== HSP70-4 Heat shock 70 kDa protein 4 in Arabidopsis thaliana [Q9LHA8] ==

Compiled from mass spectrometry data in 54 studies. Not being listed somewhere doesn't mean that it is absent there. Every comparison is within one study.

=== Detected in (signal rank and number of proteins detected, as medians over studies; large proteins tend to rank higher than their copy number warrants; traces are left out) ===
* dry seed; rank 53 of 2800 (1 study)
* seed; rank 86 of 1400 (3 studies, 79 to 100)
* cultured cells; rank 470 of 3500 (3 studies, 200 to 500)
* cell suspension culture; rank 630 of 4800 (1 study)
* mature pollen; rank 570 of 3700 (1 study)
* seedling; rank 770 of 4000 (17 studies, middle half 300 to 1200)
* rosette; rank 1000 of 4600 (2 studies, 970 to 1000)
* leaf epidermis; rank 970 of 3700 (1 study)
* shoot; rank 1300 of 4400 (5 studies, 960 to 2800)
* leaf epidermis (Arabidopsis thaliana with Fusarium graminearum); rank 1200 of 3600 (1 study)
* root; rank 1800 of 5700 (6 studies, 370 to 4500)
* whole plant; rank 1600 of 4600 (5 studies, 860 to 5000)

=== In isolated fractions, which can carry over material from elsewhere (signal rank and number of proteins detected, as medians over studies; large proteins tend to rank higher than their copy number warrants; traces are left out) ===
* seed, polysomes; rank 230 of 5300 (1 study)
* seed, monosomes; rank 260 of 6300 (1 study)
* cultured cells, clathrin-coated vesicles; rank 560 of 3400 (1 study)
* cotyledon, soluble fraction; rank 440 of 1800 (1 study)
* root, plasma membrane; rank 940 of 4800 (1 study)
* hypocotyl, cytosol; rank 800 of 2900 (1 study)
* cell suspension culture, soluble fraction; rank 1800 of 6000 (1 study)

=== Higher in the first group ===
* rosette leaves of Arabidopsis thaliana accession Landsberg erecta plants grown under long days, non-aqueous fractionation gradients summed | high light plus heat vs normal conditions, both sampled at 18:00 | 45-fold (n=3)
* rosette leaves of Arabidopsis thaliana accession Landsberg erecta plants grown under long days, non-aqueous fractionation gradients summed | high light plus heat vs normal conditions in gin2-1, both sampled at 12:00 | 170-fold (n=3)
* leaves of 5-week-old Arabidopsis thaliana Col-0 plants | 8 h high light vs normal light | 3.3-fold (n=4)
* leaves of 5-week-old Arabidopsis thaliana Col-0 plants | 8 h high light vs normal light, in deg1 mutant | 4.1-fold (n=4)
* rosettes of Arabidopsis thaliana Col-0 plants grown in 12 h light/12 h dark | 60 min twilight vs 0 min twilight in wild type | 1.6-fold (n=4)
* rosettes of Arabidopsis thaliana Col-0 plants grown in 12 h light/12 h dark | 90 min twilight vs 0 min twilight in wild type | 1.6-fold (n=4)
* seeds of Arabidopsis thaliana accession Cvi-0 vs seeds of Arabidopsis thaliana accession Col-0 | Cvi-0 vs Col-0, imbibed seeds, monosomal fraction | 4.3-fold (n=3)
* seeds of Arabidopsis thaliana accession Cvi-0 vs seeds of Arabidopsis thaliana accession Col-0 | Cvi-0 vs Col-0, imbibed seeds, polysomal fraction | 2.6-fold (n=3)
* seedlings of Arabidopsis thaliana Col-0 | clpc1 mutant vs wild type | 2.9-fold (n=3)
* seedlings of Arabidopsis thaliana Col-0 | gun1-101 clpc1 double mutant (20 days) vs wild type (11 days) | 9.1-fold (n=3)
* rof1 rof2 double mutant Arabidopsis thaliana seedlings | heat acclimation (37 °C, 4.5 h) vs control 22 °C, rof1 rof2 double mutant | 4.3-fold (n=3)
* whole Arabidopsis thaliana plants | var1-1 mutant vs wild type, at 22 °C | 2.2-fold (n=3)
* Arabidopsis thaliana plants | nitrogen starvation vs control with nitrogen, in atg5 knockout | 1.8-fold (n=4)
* Arabidopsis thaliana plants | nitrogen starvation vs control with nitrogen, in atg7 knockout | 1.9-fold (n=4)

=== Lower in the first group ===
* seeds of Arabidopsis thaliana Col-0 | 48 h vs 26 h after imbibition | 2.3-fold (n=3)
* seeds of Arabidopsis thaliana Col-0 | 72 h vs 48 h after imbibition | 2.2-fold (n=3)
* seeds of Arabidopsis thaliana accession Col-0 | imbibed (48 h) vs freshly harvested seeds, polysomal fraction | 3.3-fold (n=3)

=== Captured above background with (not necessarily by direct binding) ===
* anti-FLAG pull-downs from roots of Arabidopsis thaliana fei1fei2 seedlings | FLAG-tagged wild-type HSP70-1 pull-down vs untagged control | 5.5-fold (n=6)
* anti-GFP pull-downs from 4-day-old Arabidopsis thaliana seedlings | TPLATE-GFP pull-down vs Col-0 control | quantified only in TPLATE-GFP (n=3)
* anti-GFP pull-downs from 4-day-old Arabidopsis thaliana seedlings | TPLATE-SWM-GFP pull-down vs Col-0 control | quantified only in TPLATE-SWM-GFP (n=3)
* anti-HA immunoprecipitates from Arabidopsis thaliana seedlings | 3HA-FBW2 pull-down vs Col-0 control | 7-fold (n=4)
* anti-HA immunoprecipitates from Arabidopsis thaliana seedlings | 3HA-FBW2 pull-down in ago1-27 mutant vs Col-0 control | 5.8-fold (n=4)
* anti-GFP pull-downs from 7-day-old Arabidopsis thaliana seedlings expressing AP-3β-GFP vs anti-GFP pull-downs from 7-day-old Arabidopsis thaliana seedlings expressing GFP | AP-3β-GFP pull-down vs GFP alone | quantified only in AP-3β-GFP (n=2)
* streptavidin pull-downs from 10-day-old Arabidopsis thaliana seedlings | ACINUS-TurboID vs TurboID-YFP control | quantified only in ACINUS-TurboID (n=3)
* streptavidin pull-downs from biotin-treated rhm1-1 mutant seedlings expressing TurboID-YFP-LTI6b vs streptavidin pull-downs from biotin-treated rhm1-1 mutant seedlings without TurboID construct | TurboID-YFP-LTI6b pull-down vs untagged rhm1-1 background | 2.9-fold (n=3)

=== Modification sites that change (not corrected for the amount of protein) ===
* K563 ubiquitination (K-ε-GG) (Q9LHA8): 10-day-old Arabidopsis thaliana seedlings | dexamethasone (10 µM, 6 h, VND7 induction) vs mock, in VND7-VP16-GR line | 2.5-fold higher (n=4)